== GLYMA_11G047400 – Uncharacterized protein in Glycine max ==

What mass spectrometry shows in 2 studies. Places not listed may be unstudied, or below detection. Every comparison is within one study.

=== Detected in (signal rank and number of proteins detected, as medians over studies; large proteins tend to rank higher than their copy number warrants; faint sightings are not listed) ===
* root: rank 1600 of 5500 (1 study)
* leaf: rank 2300 of 7200 (1 study)

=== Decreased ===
* flooding (2 days) vs non-flooded, in mutant line [roots including hypocotyl of 4-day-old soybean seedlings, flooding-tolerant mutant line]: 1.6-fold (n=3)